**40S ribosomal protein S7 (F2EG94), Hordeum vulgare**

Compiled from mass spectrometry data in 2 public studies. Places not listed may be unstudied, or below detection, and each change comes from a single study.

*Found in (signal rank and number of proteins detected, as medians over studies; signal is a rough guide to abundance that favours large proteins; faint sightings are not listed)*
- root	rank 240 of 1900 (1 study)
- shoot	rank 250 of 1800 (1 study)
- root tip	rank 400 of 3900 (1 study)

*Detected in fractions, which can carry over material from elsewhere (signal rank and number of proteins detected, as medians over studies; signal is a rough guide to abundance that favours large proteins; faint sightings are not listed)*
- root tip, chromosomes	rank 900 of 3400 (1 study)